FA 18:0

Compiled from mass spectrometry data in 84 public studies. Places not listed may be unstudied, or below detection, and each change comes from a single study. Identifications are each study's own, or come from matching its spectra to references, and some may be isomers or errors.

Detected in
- blood plasma (Homo sapiens) — 15 studies
- blood serum (Homo sapiens) — 7 studies
- liver (Mus musculus) — 6 studies
- blood plasma (Mus musculus) — 3 studies
- cerebral cortex (Mus musculus) — 3 studies
- Huh-7 Lok cells (Homo sapiens) — 2 studies
- umbilical cord blood plasma (Homo sapiens) — 2 studies
- A549 cells (Homo sapiens) — 2 studies
- heart (Mus musculus) — 2 studies
- kidney (Mus musculus) — 2 studies
- retina (Mus musculus) — 2 studies
- sciatic nerve (Mus musculus) — 2 studies
- skeletal muscle (Mus musculus) — 2 studies
- basal ganglia (Mus musculus) — 2 studies
- cerebellum (Mus musculus) — 2 studies
- hippocampus (Mus musculus) — 2 studies
- hypothalamus (Mus musculus) — 2 studies
- medulla (Mus musculus) — 2 studies
- midbrain (Mus musculus) — 2 studies
- olfactory bulb (Mus musculus) — 2 studies
- pons (Mus musculus) — 2 studies
- thalamus (Mus musculus) — 2 studies
- blood plasma (Rattus norvegicus) — 2 studies
- eggs (Aedes albopictus) — 1 study
- aerial parts (Arabidopsis thaliana) — 1 study
- blood serum (Bos taurus) — 1 study
- milk (Bos taurus) — 1 study
- duodenum (Canis lupus familiaris) — 1 study
- ileum (Canis lupus familiaris) — 1 study
- colon (Canis lupus familiaris) — 1 study
- rectum (Canis lupus familiaris) — 1 study
- larva (Danio rerio) — 1 study
- soymilk (Glycine max) — 1 study
- HEK293 cells (Homo sapiens) — 1 study
- Huh7 cells (Homo sapiens) — 1 study
- GSC 8-11 cells (Homo sapiens) — 1 study
- pancreatic cyst fluid (Homo sapiens) — 1 study
- muscle (Homo sapiens) — 1 study
- liver (Homo sapiens) — 1 study
- urine (Homo sapiens) — 1 study
- iPSC-derived cardiomyocytes (Homo sapiens) — 1 study
- hepatocytes (Homo sapiens) — 1 study
- cord blood plasma (Homo sapiens) — 1 study
- HOG cells (Homo sapiens) — 1 study
- left ventricle (Homo sapiens) — 1 study
- A549 cells (Homo sapiens with Rickettsia parkeri) — 1 study
- feces (Homo sapiens) — 1 study
- cerebrospinal fluid (Homo sapiens) — 1 study
- HCT116 spheroids (Homo sapiens) — 1 study
- HT-29 spheroids (Homo sapiens) — 1 study
- blood (Homo sapiens) — 1 study
- mammary epithelial stem-like cells (Homo sapiens) — 1 study
- temporal cortex (Brodmann area 38) (Homo sapiens) — 1 study
- Hep3B cells (Homo sapiens) — 1 study
- MCF7 cells (Homo sapiens) — 1 study
- U2OS cells (Homo sapiens) — 1 study
- RCC4 cells (Homo sapiens) — 1 study
- HT-1080 cells (Homo sapiens) — 1 study
- MDS-L cells (Homo sapiens) — 1 study
- glioma stem cells (Homo sapiens) — 1 study
- liver (Macaca fascicularis) — 1 study
- blood serum (Macaca fascicularis) — 1 study
- hepatic portal vein serum (Macaca fascicularis) — 1 study
- adrenal gland (Mus musculus) — 1 study
- brain (Mus musculus) — 1 study
- brown adipose tissue (Mus musculus) — 1 study
- ear skin (Mus musculus) — 1 study
- feces (Mus musculus) — 1 study
- small intestine (Mus musculus) — 1 study
- white adipose tissue (Mus musculus) — 1 study
- blood serum (Mus musculus) — 1 study
- dorsal root ganglion (Mus musculus) — 1 study
- epididymal adipose tissue (Mus musculus) — 1 study
- bone marrow-derived macrophages (Mus musculus) — 1 study
- lung airways (Mus musculus) — 1 study
- lung (Mus musculus) — 1 study
- lung (Mus musculus with Mycobacterium tuberculosis) — 1 study
- melanoma tumor (Mus musculus) — 1 study
- blood plasma (Mus musculus with Mus musculus) — 1 study
- heart ventricle (Mus musculus) — 1 study
- extensor digitorum longus muscle (Mus musculus) — 1 study
- soleus muscle (Mus musculus) — 1 study
- cerebrum (Mus musculus) — 1 study
- spleen (Myotis lucifugus) — 1 study
- spleen (Myotis lucifugus with Pseudogymnoascus destructans) — 1 study
- white adipose tissue (Myotis lucifugus) — 1 study
- aerial parts (Oryza sativa) — 1 study
- almond milk (Prunus dulcis) — 1 study
- distal colon (Rattus norvegicus) — 1 study
- colon (Rattus norvegicus) — 1 study
- intestinal neoplasm (Rattus norvegicus) — 1 study
- blood serum (Rattus norvegicus) — 1 study
- hippocampus (Rattus norvegicus) — 1 study
- lung (Rattus norvegicus) — 1 study
- liver (Rattus norvegicus) — 1 study
- brown adipose tissue (Rattus norvegicus) — 1 study
- white adipose tissue (Rattus norvegicus) — 1 study
- kidney (Rattus norvegicus) — 1 study
- heart (Rattus norvegicus) — 1 study
- aerial parts (Solanum melongena) — 1 study
- optic chiasm (Xenopus laevis) — 1 study
- optic tectum (Xenopus laevis) — 1 study

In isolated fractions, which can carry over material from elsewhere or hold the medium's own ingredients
- culture medium (Cricetulus griseus) — 1 study
- cultured cells, membranes (Escherichia coli) — 1 study
- skeletal muscle, mitochondria (Homo sapiens) — 1 study
- kidney cortex, mitochondria (Rattus norvegicus) — 1 study

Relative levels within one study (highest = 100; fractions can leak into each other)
- Mus musculus: hippocampus 100, cerebellum 73, basal ganglia 69, cerebral cortex 57, down to pons 45

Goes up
- high-fat high-sugar diet vs chow diet control — peripheral blood serum of aged male cynomolgus macaques — 2.1× (n=3)
- TLR3 ligand (48 h) vs untreated — bone marrow-derived macrophages from C57BL/6J mice — 1.7× (n=4)
- TLR4 ligand (48 h) vs untreated — bone marrow-derived macrophages from C57BL/6J mice — 1.7× (n=4)
- TLR7 ligand (48 h) vs untreated — bone marrow-derived macrophages from C57BL/6J mice — 1.7× (n=4)
- TLR4 ligand (48 h) vs untreated, in MyD88 knockout — bone marrow-derived macrophages from C57BL/6J mice — 1.8× (n=4)
- TLR3 ligand vs untreated — bone marrow-derived macrophages from C57BL/6J mice, wild-type — 1.6× (n=4)
- TLR4 ligand vs untreated — bone marrow-derived macrophages from C57BL/6J mice, wild-type — 1.8× (n=4)
- alkylglycerol diet vs standard chow, in dilated cardiomyopathy — ventricles of 26-week-old female mice — 1.6× (n=7)

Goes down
- caPI3K transgene (homozygous) vs non-transgenic, females — ventricles of approximately 20-week-old female FVB/N mice — 1.5× (n=12)

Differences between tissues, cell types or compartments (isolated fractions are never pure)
- hippocampus vs cerebral cortex — brain regions of 92-week-old wild-type C57BL/6N mice — 1.5× higher (n=16)